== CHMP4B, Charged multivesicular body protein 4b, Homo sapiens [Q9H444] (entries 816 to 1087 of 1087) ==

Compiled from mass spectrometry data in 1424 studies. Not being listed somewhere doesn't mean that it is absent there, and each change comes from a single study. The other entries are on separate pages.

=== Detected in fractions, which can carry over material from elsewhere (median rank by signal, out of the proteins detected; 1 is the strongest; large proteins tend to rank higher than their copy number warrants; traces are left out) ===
  16HBE14o- cells, extracellular vesicles  rank 200 of 1200 (1 study)
  A3.01 cells, extracellular vesicles  rank 160 of 770 (1 study)
  salivary pellicle, pellicle  rank 130 of 450 (1 study)
  frontal cortex, sarkosyl-insoluble fraction  rank 170 of 720 (1 study)
  HT-29 cells, extracellular vesicles  rank 310 of 2300 (1 study)
  virions (Zaire ebolavirus with Homo sapiens)  rank 370 of 3300 (1 study)
  neuroblastoma xenograft, plasma membrane  rank 420 of 4300 (1 study)
  HCT116 cells, membranes  rank 400 of 3800 (1 study)
  appendix, lysosome-enriched fraction  rank 310 of 2100 (1 study)
  MDA-MB-231 cells, extracellular vesicles  rank 300 of 2000 (4 studies, 200 to 400)
  iPSC-derived astrocytes, extracellular vesicles  rank 410 of 3600 (1 study)
  ARPE-19 cells, late endosomes  rank 350 of 2400 (1 study)
  BEAS-2B cells, cytoplasm  rank 440 of 3800 (1 study)
  iPSC-derived motor neurons, synaptosomes  rank 420 of 3300 (1 study)
  glomerulus, extracellular matrix-enriched fraction  rank 240 of 1100 (1 study)
  iPSC-derived astrocytes, extracellular vesicles (Homo sapiens with JC polyomavirus)  rank 440 of 3600 (1 study)
  hippocampus, RIPA buffer extract  rank 470 of 4200 (1 study)
  MDA-MB-231 cells, cytosol  rank 490 of 4200 (1 study)
  AGS cells, extracellular vesicles  rank 290 of 1400 (1 study)
  carotid atherosclerotic plaque, extracellular vesicles  rank 230 of 900 (1 study)
  neutrophils, cytosol  rank 320 of 1500 (1 study)
  nasal epithelial cells, mucus  rank 530 of 4000 (1 study)
  KM12L4a cells, culture medium  rank 440 of 2700 (1 study)
  engineered vascular tissue, ECM-enriched extract (guanidine)  rank 750 of 7800 (1 study)
  hippocampus, lysis buffer extract  rank 560 of 4300 (1 study)
  skin, amyloid fibril extract  rank 370 of 1900 (1 study)
  stomach, ultrafiltrate below 10 kDa  rank 360 of 1700 (1 study)
  vascular smooth muscle cells, extracellular vesicles  rank 550 of 3900 (1 study)
  foreskin fibroblasts, cytoplasm  rank 690 of 5900 (1 study)
  aorta, anion exchange early peak  rank 310 of 1200 (1 study)
  metastatic melanoma tissue, extracellular vesicles  rank 720 of 6000 (1 study)
  AGS cells, extracellular vesicles (Homo sapiens with Helicobacter pylori)  rank 370 of 1600 (1 study)
  Huh7 cells, polysomes  rank 310 of 1100 (1 study)
  engineered vascular tissue, soluble extract  rank 860 of 8100 (1 study)
  bronchoalveolar lavage fluid, depleted of abundant proteins  rank 390 of 1700 (1 study)
  lung, extracellular vesicles  rank 410 of 1800 (1 study)
  KE-37 cells, centrosomes  rank 540 of 3000 (1 study)
  MIA PaCa-2 cells, soluble fraction  rank 440 of 2000 (1 study)
  bronchial epithelial cells, mucus  rank 630 of 4000 (1 study)
  SH-SY5Y cells, plasma membrane  rank 690 of 4600 (1 study)
  PLB-985 cells, extracellular vesicles (Homo sapiens with Aspergillus fumigatus)  rank 400 of 1500 (1 study)
  kidney tubulointerstitium, extracellular matrix-enriched fraction  rank 410 of 1500 (1 study)
  MOLM-14 cells, extracellular vesicles  rank 550 of 2800 (1 study)
  NBL-S cells, plasma membrane  rank 750 of 4800 (1 study)
  PANC-1 cells, extracellular vesicles  rank 540 of 2500 (1 study)
  blood plasma, extracellular vesicles  rank 470 of 1700 (2 studies, 110 to 830)
  LS1034 cells, culture medium  rank 850 of 5700 (1 study)
  brain, extracellular vesicles  rank 570 of 2400 (2 studies, 350 to 790)
  HEK293T cells, lysosomes  rank 610 of 2700 (1 study)
  DOK cells, migrasomes  rank 550 of 2300 (1 study)
  16HBE14o- cells, microvesicles  rank 720 of 3800 (1 study)
  NB-EBC1 cells, plasma membrane  rank 840 of 5000 (1 study)
  AC16 cells, extracellular vesicles  rank 530 of 2000 (1 study)
  SW480 cells, culture medium  rank 850 of 5100 (1 study)
  A549 cells, late endosomes (Homo sapiens with Influenza A virus)  rank 1000 of 7200 (1 study)
  HBEC34-KT cells, culture medium  rank 860 of 5000 (1 study)
  WI-26 fibroblasts, culture medium  rank 540 of 2000 (1 study)
  HCT116 cells, extracellular vesicles  rank 530 of 1800 (1 study)
  Expi293F cells, extracellular vesicles  rank 660 of 2900 (1 study)
  brain white matter, myelin  rank 850 of 4600 (1 study)
  fibroblasts, cytosol (Homo sapiens with Murine respirovirus)  rank 970 of 5900 (1 study)
  rhabdomyosarcoma cells, membranes  rank 850 of 4500 (1 study)
  fibroblasts, cytosol  rank 990 of 6100 (1 study)
  retina, lysis buffer extract  rank 850 of 4400 (1 study)
  HEK293F cells, cytoplasm  rank 970 of 5700 (1 study)
  U937 cells, culture medium  rank 600 of 2100 (1 study)
  iPSC-derived astrocytes, culture medium  rank 740 of 3100 (1 study)
  ARPE-19 cells, early endosomes  rank 700 of 2600 (1 study)
  NLF cells, plasma membrane  rank 930 of 4300 (1 study)
  HEK293 cells, soluble fraction  rank 920 of 4200 (1 study)
  BxPC-3 cells, culture medium  rank 720 of 2600 (1 study)
  A549 cells, early endosomes (Homo sapiens with Influenza A virus)  rank 1200 of 7400 (1 study)
  cerebral cortex, microvessels  rank 1100 of 6100 (1 study)
  SU-DHL-5 cells, chromatin  rank 860 of 3400 (1 study)
  MCF7 cells, extracellular vesicles  rank 770 of 2600 (1 study)
  U2OS cells, chromatin  rank 870 of 3100 (1 study)
  white matter, extracellular vesicles  rank 940 of 3500 (1 study)
  SK-N-AS cells, plasma membrane  rank 1100 of 4400 (1 study)
  IMR-5 cells, plasma membrane  rank 1100 of 4500 (1 study)
  ascites, extracellular vesicles  rank 880 of 2900 (1 study)
  Jurkat cells, extracellular vesicles  rank 1000 of 4100 (2 studies, 890 to 1200)
  Huh7 cells, cytoplasm  rank 1300 of 5700 (1 study)
  colorectal cancer cell lines, culture medium  rank 1100 of 4100 (1 study)
  Kelly cells, plasma membrane  rank 1000 of 3400 (1 study)
  K562 cells, lysosomes  rank 1100 of 3700 (1 study)
  glioblastoma cells, mitochondria-associated membranes  rank 1500 of 7500 (1 study)
  BEAS-2B cells, nucleus  rank 1100 of 3600 (1 study)
  16HBE14o- cells, microvesicles (Homo sapiens with Mycobacteroides abscessus)  rank 1200 of 4500 (1 study)
  cerebral cortex, synaptoneurosomes  rank 1300 of 5400 (1 study)
  kidney organoids, cellular fraction  rank 1200 of 4100 (1 study)
  iPSC-derived cardiac fibroblast matrix, decellularized extracellular matrix  rank 1500 of 5700 (1 study)
  NGP cells, plasma membrane  rank 1500 of 5500 (1 study)
  angular gyrus, sarkosyl-insoluble fraction  rank 1900 of 7500 (1 study)

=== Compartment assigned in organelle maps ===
  cytosol  U2OS cells, NCI-H2009 cells, SGBS adipocytes, SGBS preadipocytes, THP-1 cells, iNeurons, HaCaT cells, iPSC-CMs, A549 cells

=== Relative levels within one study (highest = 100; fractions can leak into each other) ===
  haematopoietic and lymphoid cancer cell lines 100, kidney cancer cell lines 64, breast cancer cell lines 61, pancreas cancer cell lines 59, down to biliary tract cancer cell lines 25
  Kupffer cells 100, hepatic stellate cells 70, liver sinusoidal endothelial cells 24, hepatocytes 4
  HT-29 cells 100, RKO cells 60, induced pluripotent stem cells 40
  PL-21 cells 100, MM1 cells 86, NB4 cells 86, HEL92.1.7 cells 79, down to UT-7 cells 49
  SK-MEL-1 cells 100, SK-MEL-3 cells 94, G-361 cells 84, RPMI-7951 cells 63, down to A375 cells 49
  COR-L24 cells 100, TT cells 68, SU.86.86 cells 36, KYSE-270 cells 15
  HFE cells 100, MKN cells 73, NUGC cells 43
  HUVEC 100, iPSC-derived endothelial cells 53, induced pluripotent stem cells 23
  RPE1 cells 100, U2OS cells 78, HEK293T cells 76, HCT116 cells 57
  SNU-387 cells 100, PH5CH hepatocytes 70, HLF cells 65, HLE cells 64, down to HepG2 cells 42
  A431 cells 100, BLM cells 65, MCF7 cells 59, SK-MEL-147 cells 57, down to LPS141 cells 39
  Panc 10.05 cells 100, AsPC-1 cells 91, HPAC cells 85, SW1990 cells 57, down to PANC-1 cells 42
  RKO cells 100, GAMG cells 49, HepG2 cells 44, U2OS cells 37, down to K562 cells 16
  PH5CH-LTm cells 100, SNU-387 cells 98, PH5CM-LTb1 cells 81, PH5CH cells 69, down to HepG2 cells 42
  GIN8 cells membranes 100, GIN31 cells membranes 76, GIN28 cells membranes 61, astrocytes membranes 39
  OVSAHO cells 100, SK-OV-3 cells 73, KURAMOCHI cells 57, JHOC-5 cells 53, down to CaOV3 cells 25
  MDA-MB-231 cells 100, BT-549 cells 67, MCF10A cells 45
  fractions of HEK293T cells: REEP5-positive ER membrane vesicles 100, microsomes 61, whole 38

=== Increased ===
  human 22Rv1 prostate cancer cells; PeS-9 (4 µM, 48 h) vs DMSO vehicle: 1.5-fold (n=3)
  human A549 cells; NS1 G184R vs NS1 G184 virus (F103/M106 background): 1.5-fold (n=6)
  human A549 lung adenocarcinoma cells pre-treated with interferon alpha; RTCB knockout vs non-targeting control, both pre-treated with interferon alpha: 1.6-fold (n=4)
  extracellular vesicles isolated from human amniotic fluid; term vs second trimester gestation: 2.9-fold (n=6)
  primary human brain astrocytes cultured from healthy cortical tissue; SARS-CoV-2 infection vs mock: 1.8-fold (n=3)
  primary human brain astrocytes cultured from healthy cortical tissue; HIV-1 and SARS-CoV-2 co-infection vs mock: 1.3-fold (n=3)
  chromatin fraction of human BLaER1 cells; 24 h after induction vs uninduced, both DMSO vehicle: 1.9-fold (n=3)
  large extracellular vesicles isolated from blood plasma of healthy adults; 7 days storage vs immediate processing, citrate tube: 8.1-fold (n=3)
  surgically resected breast tissue from patients with triple-negative breast cancer; triple-negative breast tumor vs matched adjacent non-tumor tissue: 2.4-fold (n=9)
  human BT-549 breast cancer cells vs human MCF-10A breast epithelial cells; BT-549 triple-negative breast cancer cells vs non-tumorigenic MCF-10A cells: 1.5-fold (n=9)
  human Calu-3 cells; SARS-CoV-2 infection (24 h) vs mock: 1.5-fold (n=3)
  human cerebral organoids derived from stem cells; day 70 vs day 0 of differentiation: 1.4-fold (n=4)
  human cerebral organoids derived from stem cells; day 120 vs day 0 of differentiation: 1.5-fold (n=4)
  extracellular vesicles isolated from the interstitium of human colon tissue; colon tumour vs non-tumour mucosa: 1.7-fold (n=10)
  embryoid bodies differentiated from human HS980 embryonic stem cells vs human HS980 embryonic stem cells; embryoid body differentiation vs undifferentiated stem cells: 1.4-fold (n=3)
  microdissected parenchymal regions of pancreas from pancreatic ductal adenocarcinoma patients; neoplastic parenchyma vs histologically healthy acinar parenchyma: 2-fold (n=9)
  frontal cortex tissue homogenates from human donors; cerebral amyloid angiopathy vs non-demented controls (Braak 0-3): 1.6-fold (n=5)
  immature hepatocytes (day 16 of differentiation) derived from human embryonic stem cells; HNF4A DNA-binding domain deletion vs wild type, at day 16: 2.2-fold (n=4)
  3D spheroids of primary human hepatocytes; serum-free substitute vs fetal bovine serum at seeding, 1 week culture: 1.5-fold (n=4)
  human Huh7 hepatoma cells; MERS-CoV infection (24 h) vs mock: 1.4-fold (n=3)
  H9 human embryonic stem cells differentiating into induced neurons by NGN2 induction; day 2 vs day 0 of neuronal differentiation: 1.3-fold (n=2)
  H9 human embryonic stem cells differentiating into induced neurons by NGN2 induction; day 4 vs day 0 of neuronal differentiation: 1.4-fold (n=2)
  H9 human embryonic stem cells differentiating into induced neurons by NGN2 induction; day 12 vs day 0 of neuronal differentiation: 1.5-fold (n=2)
  human iPSC-derived endothelial cells vs human induced pluripotent stem cells; iPSC-derived endothelial cells (day 21) vs undifferentiated iPSCs: 2.3-fold (n=3)
  human induced pluripotent stem cells differentiated into keratinocytes in culture; day 17 of differentiation vs day 0: 1.9-fold (n=5)
  lysosomes isolated by Lyso-IP from human K562 CRISPRi cells (total lysosomal extract); MYLIP knockdown vs non-targeting control: 2.4-fold (n=3)
  lysosomes isolated by Lyso-IP from human K562 CRISPRi cells (total lysosomal extract); ATP6V1E1 knockdown vs non-targeting control: 1.4-fold (n=3)
  immortalized human KM155C25 skeletal muscle satellite cells; differentiation day 3 (72 h) vs proliferating myoblasts (day -1): 1.3-fold (n=3)
  immortalized human KM155C25 skeletal muscle satellite cells; differentiation day 4 (96 h) vs proliferating myoblasts (day -1): 1.4-fold (n=3)
  left ventricular myocardial tissue of human adults; aortic valve stenosis vs mitral valve regurgitation: 1.5-fold (n=17)
  immune cell-depleted cell pellets (tumor, hepatocyte and stromal cells) from liver tissue of patients with hepatocellular carcinoma; hepatocellular carcinoma tumor vs adjacent non-tumorous liver: 2.5-fold (n=29)
  RIPA-soluble protein fraction of human liver tissue; severe alcohol-related hepatitis vs healthy liver: 1.7-fold (n=11)
  human MDA-MB-231 breast cancer cells vs human MCF-10A breast epithelial cells; MDA-MB-231 triple-negative breast cancer cells vs non-tumorigenic MCF-10A cells: 2.2-fold (n=9)
  neural progenitor cells differentiated from human induced pluripotent stem cells vs human induced pluripotent stem cells; neural progenitor cells vs pluripotent stem cells: 1.8-fold (n=6)
  3D neural stem cell spheroids derived from human SBAD2 iPSCs by neural induction vs human SBAD2 induced pluripotent stem cells; day 21 neural stem cells vs day 0 iPSCs: 1.8-fold (n=5)
  formalin-fixed paraffin-embedded pancreas tissue from people; pancreatoblastoma vs normal: 1.9-fold (n=9)
  formalin-fixed paraffin-embedded pancreas tissue from people; pancreatic ductal adenocarcinoma vs normal: 1.8-fold (n=9)
  human ReNcell neural stem cells differentiated into neurons; day 8 vs day 0 of neuronal induction, 2D culture: 1.5-fold (n=2)
  human ReNcell neural stem cells differentiated into neurons; day 18 vs day 0 of neuronal induction, 2D culture: 1.4-fold (n=2)
  human induced pluripotent stem cell-derived retinal pigment epithelium monolayers; 12 h after enzymatic dissociation vs undissociated monolayer: 1.3-fold (n=3)
  human induced pluripotent stem cell-derived retinal pigment epithelium monolayers; 48 h after enzymatic dissociation vs undissociated monolayer: 1.3-fold (n=3)
  right ventricular myocardium of human hearts; HFrEF without right ventricular dysfunction vs non-failing donor hearts: 2.1-fold (n=10)
  right ventricular myocardium of human hearts; HFrEF with right ventricular dysfunction vs non-failing donor hearts: 2.2-fold (n=10)
  human SH-SY5Y neuroblastoma cells; differentiation for 10 days vs undifferentiated, wild type: 1.5-fold (n=3)
  formalin-fixed paraffin-embedded soft tissue sarcoma tumours from patients; leiomyosarcoma vs undifferentiated pleomorphic sarcoma: 1.7-fold (n=10)
  human U1 promonocytic cells latently infected with HIV-1; prostratin vs untreated: 1.4-fold (n=3)

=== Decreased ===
  human 22Rv1 prostate cancer cells vs human RWPE-1 benign prostate epithelial cells; 22Rv1 prostate cancer cells vs benign RWPE-1 cells, both in MEM: 2.9-fold (n=3)
  human A375 melanoma cells; CR-1-31-B (10 nM, 36 h) vs DMSO: 2.3-fold (n=4)
  BRAF-inhibitor-resistant human A375R melanoma cells selected with PLX4032; CR-1-31-B (10 nM, 36 h) vs DMSO: 2-fold (n=4)
  primary B cells isolated from human peripheral blood and cultured; EBV infection (4 days) vs uninfected: 1.3-fold (n=3)
  sorted CD14++CD16- classical blood monocytes of adults; ARDS vs healthy control: 2.1-fold (n=4)
  human bone marrow-derived mesenchymal stromal cells expanded in culture; adipogenic differentiation (14 days) vs undifferentiated: 3.1-fold (n=5)
  brain microvessels isolated from post-mortem human cortex; development group (neonates and infants) vs children and adults: 1.5-fold (n=10)
  adipocytes differentiated in culture from stromal vascular fraction cells of human subcutaneous adipose tissue; rosiglitazone vs solvent control: 1.8-fold (n=7)
  normal human epidermal keratinocytes cultured from neonatal foreskin; Q-VD-OPh vs DMSO vehicle: quantified only in DMSO vehicle (n=3)
  culture medium of human HaCaT keratinocytes; V8 protease (24 h) vs vehicle control: 4-fold (n=5)
  human HCT116 colorectal cancer cells; CSC-enriched spheroids in serum-free 3D culture vs adherent parental cells in serum-containing medium: 2.3-fold (n=3)
  human HEK293T cells; MG132 vs DMSO in cysteine-free medium: 1.7-fold (n=4)
  human HMC3 microglial cells; narciclasine (24 h) vs DMSO: 1.7-fold (n=3)
  human HMC3 microglial cells; Torin2 (24 h) vs DMSO: 1.8-fold (n=3)
  human HT-29 colorectal adenocarcinoma cells; 50 µM mitragynine (24 h) vs DMSO vehicle: 1.8-fold (n=5)
  day-12 induced neurons derived from human H9 embryonic stem cells; ATG12 knockout vs wild type: 1.3-fold (n=3)
  human induced pluripotent stem cells 201B7 vs human dermal fibroblasts HDF1388 in culture; iPSC 201B7 vs parental dermal fibroblasts: 1.5-fold (n=3)
  infrarenal abdominal aorta tissue from human adults; aneurysm tissue without thrombus vs control aorta: 3.2-fold (n=5)
  small extracellular vesicles from the supernatant of human iPSC-derived astrocytes; JC polyomavirus infection (day 21) vs mock infection: 1.6-fold (n=4)
  small extracellular vesicles from the supernatant of human iPSC-derived astrocytes; JC polyomavirus infection (day 28) vs mock infection: 1.7-fold (n=4)
  small extracellular vesicles from the supernatant of human iPSC-derived astrocytes; TNFα and IL-1β stimulation (14 days) vs unstimulated: 1.6-fold (n=5)
  human Ff-I01 iPSCs differentiated into hepatocyte-like cells in 2D culture; day 13 of differentiation vs day 0 iPSCs: 1.4-fold (n=3)
  human Ff-I01 iPSCs differentiated into hepatocyte-like cells in 2D culture; day 17 of differentiation vs day 0 iPSCs: 2.1-fold (n=2)
  human LNCaP prostate cancer cells vs human RWPE-1 benign prostate epithelial cells; LNCaP prostate cancer cells vs benign RWPE-1 cells, both in MEM: 2.3-fold (n=3)
  human MOLM-14 acute myeloid leukemia cells; 100 nM crenolanib vs DMSO control: 1.4-fold (n=3)
  extracellular vesicles secreted by human MOLM-14 acute myeloid leukemia cells; 100 nM crenolanib vs DMSO control: 1.7-fold (n=3)
  extracellular vesicles secreted by human MOLM-14 acute myeloid leukemia cells; 10 nM crenolanib plus 50 nM HPI-1 vs DMSO control: 1.6-fold (n=3)
  post-mortem olfactory bulb of human adults; amyotrophic lateral sclerosis vs control: 1.5-fold (n=8)
  human PaTu-8902 pancreatic cancer cells; 500 nM brequinar (7 days) vs DMSO: 1.3-fold (n=3)
  human PC3 prostate cancer cells vs human RWPE-1 benign prostate epithelial cells; PC3 prostate cancer cells vs benign RWPE-1 cells, both in MEM: 1.6-fold (n=3)
  human RWPE-1 benign prostate epithelial cells; KSFM vs MEM culture medium in RWPE-1 cells: 2-fold (n=3)
  full-thickness skin biopsies from leg wounds of healthy older adults; 2 days after wounding vs 1 day after wounding: 1.6-fold (n=14)
  full-thickness skin biopsies from leg wounds of healthy older adults; 7 days after wounding vs 1 day after wounding: 1.4-fold (n=14)
  culture supernatant of human THP-1 cells; TNF plus cycloheximide (24 h) vs before treatment: 2.3-fold (n=4)
  extracellular vesicles from human U266 multiple myeloma cells vs extracellular vesicles from human MM.1s multiple myeloma cells; U266 EVs vs MM.1s EVs: 3.2-fold (n=3)
  culture supernatant of human U937 cells; TNF plus Smac mimetic plus IDN-6556 (7 h) vs untreated: 2-fold (n=4)
  human U937 promonocytic cells; DON vs untreated: 1.3-fold (n=3)
  human U937 promonocytic cells; DON plus prostratin vs untreated: 1.4-fold (n=3)
  urine of human adults; Crohn's disease vs healthy controls: 1.7-fold (n=50)
  urine of people in living kidney transplantation; recipients 4 weeks after transplantation vs donors before transplantation: 2.1-fold (n=23)
  visceral abdominal adipose tissue of adults; severe obesity vs non-obese controls: 1.5-fold (n=16)
  human WERI-RB1 retinoblastoma cells; etoposide-resistant WERI-ETOR vs parental WERI-RB1: 2.6-fold (n=5)

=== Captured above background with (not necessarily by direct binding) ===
  streptavidin pull-downs from human 16HBE bronchial epithelial cells; CAR-BirA BioID vs control construct: 8.3-fold (n=4)
  anti-FLAG pull-downs from human 293 cells transfected with FLAG-AK2 vs anti-FLAG pull-downs from human 293 cells transfected with empty vector; FLAG-AK2 pull-down vs empty vector pull-down, both SDA crosslinked in cells: 2.2-fold (n=3)
  pull-downs with NeutrAvidin beads from lysates of human bone marrow stromal cells; sHA1 pull-down vs biotin alone: 2.4-fold (n=5)
  pull-downs with NeutrAvidin beads from lysates of human bone marrow stromal cells; 6psHA pull-down vs biotin alone: 2.9-fold (n=5)
  RHBDL4 substrate-trap pull-downs from human cells; RHBDL4 Dap trap vs catalytically dead Ala RHBDL4: quantified only in Dap trap (n=3)
  streptavidin pull-downs from human cells expressing miniTurbo-OPTN-GFP; biotin labeling vs no biotin, both after bafilomycin A1 pretreatment: 4.9-fold (n=4)
  anti-HA pull-downs from human foreskin fibroblasts infected with Toxoplasma gondii; GRA35-HA pull-down vs untagged control pull-down: 10-fold (n=4)
  anti-HA pull-downs from human glioblastoma cells; CD47 pull-down vs control vector: quantified only in CD47 full length (n=3)
  biotinylated DNA pull-downs from nuclear extracts of human glioblastoma stem cells; IQGAP3 promoter region 1 DNA pull-down vs control pull-down: 9.3-fold (n=2)
  biotinylated DNA pull-downs from nuclear extracts of human glioblastoma stem cells; IQGAP3 promoter region 2 DNA pull-down vs control pull-down: 15-fold (n=2)
  streptavidin pull-downs of biotinylated proteins from human HEK293 Flp-In T-REx cells; BioID2-RPA1 pull-down vs parental cells without bait, untreated: quantified only in RPA1 untreated (n=3)
  streptavidin pull-downs of biotinylated proteins from human HEK293 Flp-In T-REx cells; BioID2-RPA3 pull-down vs parental cells without bait, untreated: quantified only in RPA3 untreated (n=3)
  streptavidin pull-downs of APEX2-biotinylated proteins from human HEK293 Flp-In cells; DOR-APEX2 pull-down vs cytoplasmic GFP-APEX2 pull-down, both with non-targeting siRNA: 2.1-fold (n=3)
  streptavidin pull-downs of biotinylated proteins from human HEK293 DPP9 knockout Flp-In T-REx cells; HA-miniTurboID-DPP9 S730A pull-down vs cells without bait, both with thapsigargin: 20-fold (n=2)
  acyl-biotin exchange streptavidin pull-downs from human HEK293 cells; hydroxylamine-treated (S-palmitoylated protein enrichment) vs no hydroxylamine control: quantified only in hydroxylamine (n=4)
  streptavidin pull-downs of biotinylated proteins from human Flp-In T-REx 293 cells expressing TurboID fusions; TurboID-TMEM192 vs cytosolic TurboID-NES, both after starvation and replenishment: 2.9-fold (n=3)
  lysosome immunoprecipitations from human 293T cells expressing tagged TMEM192; TMEM192-3xHA vs TMEM192-2xFLAG IP, in parental cells: 7.8-fold (n=4)
  lysosome immunoprecipitations from human 293T cells expressing tagged TMEM192; TMEM192-3xHA vs TMEM192-2xFLAG IP, in TECPR2 mutant cells: 7.4-fold (n=4)
  Virotrap particle anti-FLAG pull-downs from human HEK293T cells; UBXN6 full-length pull-down vs eDHFR control: 2.2-fold (n=3)
  Virotrap particle anti-FLAG pull-downs from human HEK293T cells; PXN full-length pull-down vs eDHFR control: 2.2-fold (n=3)
  Virotrap particle anti-FLAG pull-downs from human HEK293T cells; PXN N-terminal proteoform pull-down vs eDHFR control: 3.2-fold (n=3)
  streptavidin pull-downs of APEX2-biotinylated proteins from human HEK293T cells; late endosome/lysosome APEX2 (LAMTOR1) vs cytosolic APEX2 (NES): 2.2-fold (n=3)
  native mononucleosome chromatin immunoprecipitates from human HEK293T cells; VPS72 antibody IP vs GFP antibody IP: quantified only in VPS72 IP (n=2)
  probe-labelled protein enrichments from human HEK293T cells; N3pSof probe (200 µM) vs DMSO: 2-fold (n=4)
  anti-TBX5 pull-downs from nuclear extracts of human iPSC-derived cardiac progenitors; anti-TBX5 pull-down vs control: 18-fold (n=3)
  centrosome-bait immunoprecipitates from iPSC-derived human neural stem cells (day 15); CDK5RAP2 pull-down vs no-antibody control, DMSO-treated: quantified only in CDK5RAP2 DMSO (n=4)
  streptavidin pull-downs of biotinylated proteins from human Jurkat T cells; Kv1.3-TurboID fusion pull-down vs non-TurboID control pull-down: quantified only in Kv1.3-TurboID (n=3)
  streptavidin pull-downs of biotin-labelled proteins from MALT1-knockout Jurkat cells reconstituted with UltraID constructs; UltraID-MALT1 wild type vs UltraID-P2A-MALT1 control: quantified only in UltraID-MALT1 wt (n=3)
  anti-galectin-9 immunoprecipitates from human monocyte-derived dendritic cells vs anti-IgG isotype control immunoprecipitates from human monocyte-derived dendritic cells; galectin-9 IP vs isotype IgG IP: 2.7-fold (n=3)
  immunoprecipitates from human MV4-11 acute myeloid leukemia cells; anti-USP15 IP vs IgG IP, both after mitomycin C: 42-fold (n=3)

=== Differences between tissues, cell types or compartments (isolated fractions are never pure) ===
  guanidine-HCl extracts of thoracic aortic aneurysm tissue from patients; anion exchange early peak vs protein extract: 35-fold higher (n=3)
  extracellular vesicles isolated by density gradient from postmortem brain tissue of individuals with Alzheimer's disease; density fraction 4 (endo-lysosomal-enriched EVs) vs fraction 1 (plasma membrane-enriched EVs): 1.8-fold higher (n=8)
  Homo sapiens culture medium; CAF secretome vs colorectal cancer cell secretome: 1.5-fold lower (n=9)
  Homo sapiens cardiac progenitor cells extracellular vesicles; P1 subpopulation vs unfractionated bulk sEVs: 2.3-fold higher (n=4)
  Homo sapiens cardiac progenitor cells extracellular vesicles; P2 subpopulation vs unfractionated bulk sEVs: 2.7-fold higher (n=4)
  Homo sapiens CD4+ T cells; nucleus vs cytosol, resting cells: 5-fold lower (n=3)
  Homo sapiens CD4+ T cells; membrane/organelle fraction vs cytosol, resting cells: 2.4-fold lower (n=3)
  Homo sapiens; CD8+ T cells vs B cells: 2-fold lower (n=4)
  microdissected layers of human developing neocortex; cortical plate vs ventricular zone: 2.3-fold lower (n=4, technical repeats)
  Homo sapiens cultured cells; nucleus vs cytoplasm in mock-infected cells: 3.2-fold lower (n=4)
  conditioned medium of human DiFi colorectal cancer cells; exomeres vs extracellular vesicle pellet, 2D culture: quantified only in EV pellet 2D (n=3)
  conditioned medium of human DiFi colorectal cancer cells; supermeres vs extracellular vesicle pellet, 2D culture: 7.7-fold lower (n=3)
  conditioned medium of human DiFi colorectal cancer cells grown in a 3D hollow-fiber bioreactor; non-vesicular fraction vs small EVs: quantified only in Small EVs (n=4)
  laser-capture microdissected formalin-fixed lung tissue from humans; epithelium overlying fibroblastic foci vs IPF alveoli: 1.5-fold higher (n=11)
  Homo sapiens; fibroblasts vs iPSCs: 1.3-fold higher (n=3)
  Homo sapiens foreskin fibroblasts; nuclear vs cytoplasmic fraction, mock-infected: 2.5-fold lower (n=3)
  Homo sapiens HBMEC/ciB cells; plasma membrane vs crude membrane in HBMEC/ciB cells: 1.6-fold higher (n=3)
  Homo sapiens HEK293F cells; nuclear fraction vs cytoplasmic fraction: 3.1-fold lower (n=4)
  human HEK293T cells expressing cleavable epitope-tagged REEP5; microsomes vs cell lysate: 1.5-fold higher (n=3)
  Homo sapiens; hepatic stellate cells vs hepatocytes: 12-fold higher (n=3)
  Homo sapiens; HepG2 cells vs PH5CH hepatocytes: 1.7-fold lower (n=3)
  Homo sapiens; HT-29 cells vs iPSCs: 2.5-fold higher (n=3)
  Homo sapiens; HUVECs vs iPSCs: 4.4-fold higher (n=3)
  Homo sapiens; KURAMOCHI vs OVSAHO cells: 1.8-fold lower (n=6)
  Homo sapiens; KURAMOCHI vs NIHOVCAR3 cells: 1.5-fold higher (n=6)
  Homo sapiens; KURAMOCHI vs CAOV3 cells: 2-fold higher (n=6)
  sorted cells of the IDH1-mutant astrocytoma-derived line LGG275 after growth factor withdrawal; CD44-negative GLAST-negative oligodendrocyte-like cells vs CD44-positive GLAST-positive astrocyte-like cells: 1.6-fold lower (n=3)
  Homo sapiens; liver sinusoidal endothelial cells vs hepatocytes: 4.7-fold higher (n=3)
  laser-microdissected formalin-fixed paraffin-embedded lung sections from people with idiopathic pulmonary fibrosis; blood vessels vs alveoli: 3.8-fold higher (n=3)
  Homo sapiens; monocytes vs CD8+ T cells: 2.9-fold higher (n=4)
  human neural stem cells; nucleus vs cytosol: 1.8-fold lower (n=4)
  Homo sapiens; hSYN1::dTomato+ neurons vs SOX2::EGFP+ progenitors at day 60: 1.4-fold lower (n=3)
  Homo sapiens; RKO cells vs iPSCs: 1.5-fold higher (n=3)
  human SW480 colorectal cancer cells; small extracellular vesicles vs cell lysate: quantified only in SW480 sEV (n=3)
  human SW480 colorectal cancer cells; large extracellular vesicles vs cell lysate: quantified only in SW480 lEV (n=3)
  Homo sapiens trophectoderm stem cells; extracellular vesicles vs whole cell lysate: 2.4-fold higher (n=6)

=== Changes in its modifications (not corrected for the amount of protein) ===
  K14 acetylation (Q9H444): human HAP1 cells; MS-275 (3 µM, 24 h) vs untreated: 1.4-fold lower (n=3)
  K45 acetylation (Q9H444): human HAP1 cells; HDAC3 knockout with catalytically inactive HDAC3 vs wild type: 1.4-fold lower (n=3)
  S184 phosphorylation (Q9H444): human OVCAR5 ovarian cancer cells; cisplatin for 24 h vs untreated, V5-CT45 cells: 2.6-fold lower (n=4)
  S223 phosphorylation (Q9H444): human BL-2 Burkitt lymphoma cells; 30 min anti-IgM stimulation vs unstimulated, both with DMSO solvent: 1.3-fold higher (n=2)
  S223 phosphorylation (Q9H444): human PANC-1 pancreatic carcinoma cells; vvDD-IL2 vaccinia virus infection vs mock: 1.6-fold higher (n=4)
  S223 phosphorylation (Q9H444): human SU-DHL-4 cells; additional 10% serum (10 min) vs untreated: 4.8-fold higher (n=4)